**Macaca fascicularis APOD, Apolipoprotein D**

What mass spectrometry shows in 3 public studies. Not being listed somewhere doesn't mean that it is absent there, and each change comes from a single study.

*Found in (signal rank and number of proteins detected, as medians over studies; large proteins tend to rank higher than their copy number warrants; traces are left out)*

spinal cord — rank 1500 of 5200 (1 study)
liver — rank 1600 of 4300 (1 study)
cerebral cortex — rank 2800 of 5300 (1 study)

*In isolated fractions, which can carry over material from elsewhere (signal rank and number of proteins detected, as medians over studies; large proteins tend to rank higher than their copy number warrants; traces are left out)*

cerebral cortex, synaptosomes — rank 2000 of 7900 (1 study)